Title: OTUD5 (OTU domain-containing protein 5), Homo sapiens [Q96G74]

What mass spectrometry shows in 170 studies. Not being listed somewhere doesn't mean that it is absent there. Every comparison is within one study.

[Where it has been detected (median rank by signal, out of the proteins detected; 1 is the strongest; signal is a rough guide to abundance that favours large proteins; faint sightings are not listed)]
* K029A cells [no. 1800 of 6300 (1 study)]
* cervical squamous cell carcinoma cells [no. 2400 of 6300 (1 study)]
* A375R cells [no. 2400 of 5600 (1 study)]
* Flp-In T-REx 293 cells [no. 3000 of 8300 (1 study)]
* PANC-1 cells [no. 3100 of 7800 (3 studies, 320 to 5300)]
* vertebra bone marrow [no. 2900 of 5400 (1 study)]
* HEK293A cells [no. 2600 of 4400 (1 study)]
* HEK293T cells [no. 3400 of 7200 (18 studies, middle half 2900 to 4000)]
* Jurkat cells [no. 3600 of 7700 (3 studies, 810 to 4500)]
* HEK293 Flp-In cells [no. 3800 of 8400 (1 study)]
* LM3 cells [no. 3000 of 5300 (1 study)]
* RPMI 8226 cells [no. 2900 of 4900 (1 study)]
* SW480 cells [no. 3900 of 8200 (4 studies, 2700 to 4300)]
* JeKo-1 cells [no. 3200 of 5500 (1 study)]
* RC-K8 cells [no. 3900 of 7800 (1 study)]
* KBM-7 cells [no. 3900 of 7500 (1 study)]
* K562 cells [no. 3800 of 7300 (9 studies, middle half 3700 to 4200)]
* T-REx-293 cells [no. 3800 of 7100 (2 studies, 2800 to 4800)]
* Flp-In 293 cells [no. 4000 of 7700 (1 study)]
* SW620 cells [no. 3800 of 6800 (3 studies, 1700 to 4300)]
* KMS-34 cells [no. 3100 of 4700 (1 study)]
* Ramos cells [no. 3800 of 6800 (1 study)]
* SK-MEL-28 cells [no. 4900 of 11000 (1 study)]
* HaCaT cells (Homo sapiens with Human alphaherpesvirus 1) [no. 3800 of 6600 (1 study)]
* A549 cells (Homo sapiens with Simian adenovirus Y25 with Severe acute respiratory syndrome coronavirus 2) [no. 3700 of 6400 (1 study)]
* OVCAR-8 cells [no. 3800 of 6600 (1 study)]
* OCI-Ly1 cells [no. 4200 of 7900 (1 study)]
* OPM-2 cells [no. 4300 of 8100 (1 study)]
* A375 cells [no. 4000 of 6800 (7 studies, 960 to 5600)]
* MIA PaCa-2 cells [no. 3500 of 5200 (1 study)]
* NALM-6 cells [no. 4400 of 8100 (1 study)]
* HAP1 cells [no. 4300 of 7600 (5 studies, 2600 to 4800)]
* A549-ACE2 cells [no. 3600 of 5100 (1 study)]
* HEK293 cells [no. 4300 of 7500 (18 studies, middle half 3800 to 4800)]
* pelvis bone marrow [no. 3700 of 5500 (1 study)]
* HMC3 cells [no. 4600 of 8200 (1 study)]
* HaCaT cells [no. 4400 of 7500 (2 studies, 3900 to 4900)]
* TEX cells [no. 4200 of 6800 (1 study)]
* SNU-423 cells [no. 4200 of 6600 (1 study)]
* 293T cells [no. 4600 of 7600 (1 study)]
* 1BR3-hTERT cells [no. 4500 of 7400 (1 study)]
* HFFF-TERT fibroblasts (Homo sapiens with human cytomegalovirus) [no. 4000 of 5800 (1 study)]
* 293T cells (Homo sapiens with Severe acute respiratory syndrome coronavirus 2) [no. 4600 of 7600 (1 study)]
* MM.1S cells [no. 4700 of 7600 (2 studies, 4000 to 5400)]
* U2OS cells [no. 4700 of 7500 (4 studies, 3400 to 5800)]
* MCF-7 cells [no. 4700 of 7400 (3 studies, 3600 to 5600)]
* A549 cells [no. 4900 of 7900 (5 studies, 3600 to 5700)]
* SK-MEL-2 cells [no. 4400 of 6600 (1 study)]
* MFM223 and MDA-MB-231 cells [no. 4600 of 6900 (1 study)]
* BLM cells [no. 4900 of 7700 (1 study)]
* HT-1080 cells [no. 5200 of 8900 (1 study)]
* iPSC-derived retinal pigment epithelium [no. 4800 of 7600 (1 study)]
* SK-MEL-147 cells [no. 5000 of 8000 (1 study)]
* MD55A3 cells [no. 4900 of 7700 (1 study)]
* Huh7 cells [no. 5300 of 9000 (4 studies, 4700 to 5900)]
* pancreatic cancer cells [no. 4800 of 7000 (2 studies, 4300 to 5200)]
* SH-SY5Y cells [no. 5600 of 9400 (1 study)]
* Huh7 cells (Homo sapiens with Severe acute respiratory syndrome coronavirus 2) [no. 5100 of 7600 (1 study)]
* LM2 cells [no. 5000 of 7400 (1 study)]
* 1321N1 cells [no. 6100 of 11000 (1 study)]
* T-ALL cells [no. 5100 of 7500 (1 study)]
* SNU-C5 cells [no. 5300 of 8000 (1 study)]
* SNU-C5 cells (Homo sapiens with Escherichia coli) [no. 5700 of 9100 (1 study)]
* NCI-H1975 cells [no. 5400 of 7900 (1 study)]
* HepG2 cells [no. 5600 of 8200 (1 study)]
* NCI-H929 cells [no. 5700 of 8500 (1 study)]
* PC-3 cells [no. 5900 of 9000 (1 study)]
* lymphoma cell lines [no. 6000 of 9100 (1 study)]
* trophectoderm-like cells [no. 5900 of 8600 (1 study)]
* HCT116 cells [no. 6500 of 9900 (2 studies, 6200 to 6800)]
* Merkel cell carcinoma xenograft tumor (Homo sapiens with Mus musculus) [no. 6800 of 11000 (1 study)]
* MDA-MB-468 cells [no. 6900 of 11000 (1 study)]
* LS180 cells [no. 7400 of 11000 (1 study)]

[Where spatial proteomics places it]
* cytosol (UniProt gives nucleus) [U2OS cells, HEK293 cells, A549 cells]
* nucleosol [HCC827 cells, MCF7 cells, NCI-H322 cells]
* nucleus [NCI-H1568 cells, NCI-H2009 cells]

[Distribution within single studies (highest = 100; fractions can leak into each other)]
* SUM149PT cells 100, T47D cells 76, CAL-51 cells 74, BT-20 cells 64, down to HCC1419 cells 48
* MDA-MB-468 cells 100, HCC1937 cells 60, SUM185PE cells 55, MDA-MB-453 cells 53, down to HCC1599 cells 47
* TANOUE cells 100, PEER cells 87, Jurkat cells 84, A3 cells 72, down to COG-LL-356h cells 33
* HEK293T cells 100, Jurkat cells 56, CAL-33 cells 20, SK-N-AS cells 16
* HEK293T cells 100, U2OS cells 45, RPE1 cells 31, HCT116 cells 20

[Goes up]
* human A375 melanoma cells | TYW2 knockout vs wild type | 2.5-fold (n=6)
* BRAF-inhibitor-resistant human A375R melanoma cells selected with PLX4032 vs human A375 melanoma cells | BRAF-inhibitor-resistant A375R vs parental A375, both DMSO-treated | 2.1-fold (n=4)
* human Calu-3 lung adenocarcinoma cells | alpha variant SARS-CoV-2 (7 days) vs not infected | 1.3-fold (n=3)
* cultured human cells | covalent PIN1 inhibitor CL41 vs DMSO | 1.5-fold (n=2)
* cultured human cells | covalent PIN1 inhibitor CL74 vs DMSO | 1.4-fold (n=2)
* human HEK293 Flp-In T-REx cells with tetracycline-induced KRAS-APEX2 fusion | KRAS G13D vs wild-type KRAS expression | 1.5-fold (n=3)
* human HEK293 wild-type cells | hypoxia (1% O2, 1 week) vs normoxia (21% O2) | 1.6-fold (n=3)
* human HEK293T cells | chronic heat stress 39 °C for 1 day vs 37 °C, wild type | 1.9-fold (n=3)
* human HEK293T cells | NDUFS2 knockout vs wild type | 1.6-fold (n=3)
* human HEK293T cells | MG132 vs DMSO in complete medium | 1.6-fold (n=4)
* human HT-1080 fibrosarcoma cells | elesclomol with CuCl2 vs vehicle (DMSO) | 1.4-fold (n=3)
* human HT-1080 cells | NCGC-6782 (1 µM, 24 h) vs DMSO | 1.9-fold (n=4)
* human IMR90 lung fibroblasts | 8 uM Bortezomib (4 h) vs untreated, senescent cells | 1.6-fold (n=4)
* H9 human embryonic stem cells differentiating into induced neurons by NGN2 induction | day 1 vs day 0 of neuronal differentiation | 1.7-fold (n=2)
* H9 human embryonic stem cells differentiating into induced neurons by NGN2 induction | day 2 vs day 0 of neuronal differentiation | 1.6-fold (n=2)
* H9 human embryonic stem cells differentiating into induced neurons by NGN2 induction | day 4 vs day 0 of neuronal differentiation | 1.3-fold (n=2)
* H9 human embryonic stem cells differentiating into induced neurons by NGN2 induction | day 6 vs day 0 of neuronal differentiation | 1.5-fold (n=2)
* human Ff-I01 iPSCs differentiated into hepatocyte-like cells in 2D culture | day 7 of differentiation vs day 0 iPSCs | 1.6-fold (n=3)
* human JMSU1 bladder cancer cells | erdafitinib-resistant vs parental | 2.2-fold (n=3)
* human K029A melanoma cells | chronic BRAF-inhibitor resistant vs parental, both DMSO-treated | 2.2-fold (n=3)
* early-stage non-small cell lung cancer tumours | large cell neuroendocrine carcinoma vs adenocarcinoma | 1.4-fold (n=10)
* human MCF7 breast cancer cells | STARD7 shRNA knockdown vs control shRNA | quantified only in STARD7 knockdown (n=3)
* human PaTu-8988T pancreatic cancer cells | 5 uM brequinar (24 h) vs DMSO | 1.4-fold (n=3)
* human U251 glioblastoma cells under continuous temozolomide treatment | temozolomide for 3 days vs untreated | 1.8-fold (n=5)
* human U251 glioblastoma cells under continuous temozolomide treatment | temozolomide for 6 days vs untreated | 2.5-fold (n=5)
* human U251 glioblastoma cells under continuous temozolomide treatment | temozolomide for 10 days vs untreated | 1.9-fold (n=5)
* human U251 glioblastoma cells under continuous temozolomide treatment | temozolomide for 21 days vs untreated | 1.6-fold (n=5)

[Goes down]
* human 1BR3-hTERT immortalized fibroblasts | 6 Gy irradiation (48 h) vs untreated, in PBRM1 knockout cells | 1.7-fold (n=2)
* human 22Rv1 prostate cancer cells vs human RWPE-1 benign prostate epithelial cells | 22Rv1 prostate cancer cells vs benign RWPE-1 cells, both in MEM | 2.1-fold (n=3)
* human A375 melanoma cells | vemurafenib (24 h) vs untreated | 1.7-fold (n=3)
* human A549 cells | influenza A virus infection (18 h) vs mock | 2.4-fold (n=3)
* human A549-ACE2 cells | SARS-CoV-2 infection (24 h) vs mock | 1.6-fold (n=4)
* human A549-ACE2 cells | DZNep vs vehicle, mock-infected | quantified only in mock vehicle (n=4)
* human CHLA-25 Ewing sarcoma cells with doxycycline-inducible EWSR1-ERG shRNA | doxycycline-induced EWSR1-ERG knockdown vs untreated | 1.6-fold (n=3)
* cultured human cells (FamC set) | Torin vs DMSO | 1.3-fold (n=4)
* human HEK293 cells | cycloheximide (100 µg/ml, 24 h) vs DMSO | 1.4-fold (n=3)
* human HEK cells with inducible His-tagged SPG7 | doxycycline-induced SPG7 E409Q vs uninduced (DMSO) | 1.8-fold (n=5)
* human HEK293T cells | chronic heat stress 39 °C for 4 days vs 37 °C, Hsp90β knockout | 1.6-fold (n=3)
* human HEK293T cells | cPDS vs untreated | 1.5-fold (n=5)
* human HepG2 hepatoma cells | diclofenac vs DMSO vehicle | 2.8-fold (n=3)
* human Huh7 hepatoma cells | MERS-CoV infection (24 h) vs mock | 1.4-fold (n=3)
* proliferative early-passage human IMR90 lung fibroblasts | Inflachromene (5 days) vs untreated | 1.9-fold (n=3)
* proliferative early-passage human IMR90 lung fibroblasts | DMAG-17 (3 days) vs untreated | 1.7-fold (n=3)
* day-12 induced neurons derived from human H9 embryonic stem cells | ATG12 knockout vs wild type | 1.4-fold (n=3)
* human induced pluripotent stem cells differentiated into keratinocytes in culture | day 17 of differentiation vs day 0 | quantified only in Day 0 (n=5)
* human Ff-I01 iPSCs differentiated into hepatocyte-like cells in 2D culture | day 21 of differentiation vs day 0 iPSCs | 1.9-fold (n=3)
* human K029A melanoma cells | pitavastatin (24 h) vs DMSO, in BRAF-inhibitor resistant cells | 1.3-fold (n=3)
* human LM3 hepatocellular carcinoma cells | MALAT1 knockdown vs negative control | 1.5-fold (n=3)
* human MCF7 breast cancer cells | tamoxifen-resistant (TAMR) vs parental, both serum-starved and unstimulated | quantified only in parental 0 min (n=3)
* human MCF7 breast cancer cells | long-term estrogen deprivation vs parental regular medium | 2-fold (n=3)
* human MDA-MB-231 breast cancer cells | palbociclib (7 days) vs DMSO, in serum-containing medium | 1.3-fold (n=2)
* human MDA-MB-231 breast cancer cells | palbociclib (7 days) vs DMSO, serum-free medium for the last 24 h | 1.4-fold (n=3)
* human MIA PaCa-2 pancreatic cancer cells | JPH203 vs untreated | 1.3-fold (n=3)
* human MM.1S multiple myeloma cells | E14 (1 µM, 18 h) vs DMSO | 1.8-fold (n=4)
* human NB1 neuroblastoma cells | ALKAL2 with lorlatinib vs ALKAL2 alone, 24 h | 1.4-fold (n=2)
* human PANC-1 pancreatic cancer cells | RMC-7977 (168 h) vs DMSO | 1.6-fold (n=3)
* human PC3 prostate cancer cells vs human RWPE-1 benign prostate epithelial cells | PC3 prostate cancer cells vs benign RWPE-1 cells, both in MEM | 1.7-fold (n=3)
* human RD-ES Ewing sarcoma cells with doxycycline-inducible EWSR1-FLI1 shRNA | doxycycline-induced EWSR1-FLI1 knockdown vs untreated | 1.5-fold (n=3)
* human RH-1 Ewing sarcoma cells with doxycycline-inducible EWSR1-FLI1 shRNA | doxycycline-induced EWSR1-FLI1 knockdown vs untreated | 1.6-fold (n=3)
* human RWPE-1 benign prostate epithelial cells | KSFM vs MEM culture medium in RWPE-1 cells | 1.9-fold (n=3)
* human SH-SY5Y neuroblastoma cells | differentiation for 10 days vs undifferentiated, wild type | 2.2-fold (n=3)
* human SW1222 colorectal cancer cells | hypoxia vs normoxia, both at pH 7.4 | 2.1-fold (n=3)

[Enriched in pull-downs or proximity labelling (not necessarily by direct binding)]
* streptavidin pull-downs of biotinylated proteins from fixed human cultured cells | XIST RNA FISH+ labeling vs control | 2.5-fold (n=3)
* affinity enrichments from human HEK293 cell extracts | ubiquitin bait vs empty beads | 120-fold (n=3)
* affinity enrichments from human HEK293 cell extracts | pS65-ubiquitin bait vs empty beads | 14-fold (n=3)
* affinity enrichments from human HEK293 cell extracts | non-hydrolyzable pS65-ubiquitin bait vs empty beads | 35-fold (n=3)
* streptavidin pull-downs of biotinylated proteins from human HEK293 (Flp-In T-REx) cells expressing PSMA4-miniTurbo vs streptavidin pull-downs of biotinylated proteins from human HEK293 (Flp-In T-REx) cells expressing miniTurbo alone | PSMA4-miniTurbo pull-down vs miniTurbo-only control pull-down, both untreated | 2.1-fold (n=4)
* streptavidin pull-downs from human HEK293 cells | BirA*Flag-tLT330 pull-down vs BirA*Flag alone | 4-fold (n=3)
* Strep-Tactin pull-downs from human HEK293T whole cell extract | Strep-tagged ubiquitin pull-down vs empty beads | 110-fold (n=3)
* streptavidin pull-downs of APEX2-labelled proteins from doxycycline-induced human HEK293T cells expressing APEX2 fusion constructs | TTP zinc-finger mutant-APEX2 pull-down vs GFP-APEX2 control | 3.1-fold (n=3)

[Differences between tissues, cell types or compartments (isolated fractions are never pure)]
* Homo sapiens | HLE cells vs PH5CH hepatocytes | 1.9-fold higher (n=3)

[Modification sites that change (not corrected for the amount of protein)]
* K219 ubiquitination (GlyGly-Lys) (Q96G74): human A549-ACE2 cells | SARS-CoV-2 infection (24 h) vs mock | 1.6-fold lower (n=4)
* K219 ubiquitination (diGly remnant on lysine) (Q96G74): human SH-SY5Y cells | CCNF knockout vs wild type | 1.7-fold higher (n=4)
* S165 and/or S177 phosphorylation (Q96G74): human retinal pigment epithelial cells | okadaic acid vs untreated | 1.3-fold lower (n=3)
* S354 phosphorylation (Q96G74): human cardiac myocytes (HCM) in culture | 10% serum (10 min) vs untreated | 5.3-fold higher (n=4)
* S431 phosphorylation (Q96G74): human BL-2 Burkitt lymphoma cells | 30 min anti-IgM stimulation vs unstimulated, both with DMSO solvent | 1.6-fold higher (n=2)
* S452 phosphorylation (Q96G74): human cardiac myocytes (HCM) in culture | 10% serum (10 min) vs untreated | 1.6-fold lower (n=4)
* S477 phosphorylation (Q96G74): human RPE-1 retinal pigment epithelial cells | kinase-dead DYRK1A(K188R)-SFB vs wild-type DYRK1A-SFB overexpression | 1.4-fold lower (n=4)
* S508 phosphorylation (Q96G74): human 5637 bladder cancer cells | hypoxia and glucose deprivation vs normoxia and glucose-replete | 2.4-fold lower (n=3)
* S508 phosphorylation (Q96G74): human cardiac myocytes (HCM) in culture | 10% serum (10 min) vs untreated | 2.4-fold lower (n=4)
* S508 phosphorylation (Q96G74): human RPE1 epithelial cells | DYRK1B-SFB overexpression (doxycycline, 36 h) vs DYRK1B control line | 2.4-fold lower (n=2)
* S64 phosphorylation (Q96G74): human MCF7 breast cancer cells | tamoxifen-resistant (TAMR) vs parental, both serum-starved and unstimulated | 3.6-fold lower (n=3)
* S64 phosphorylation (Q96G74): human ML-1 cells | 10% serum (10 min) vs untreated | 1.7-fold lower (n=4)
* S64 phosphorylation (Q96G74): human OVCAR5 ovarian cancer cells | cisplatin for 24 h vs untreated, V5-CT45 cells | 1.7-fold lower (n=4)
* S64 phosphorylation (Q96G74): human SW-480 colorectal adenocarcinoma cells | LB-100 (4 µM, 12 h) vs untreated | 2.5-fold higher (n=4)
* S64 phosphorylation (Q96G74): human SW837 colorectal cancer cells | MRTX1257 (72 h) vs DMSO | 1.7-fold lower (n=4)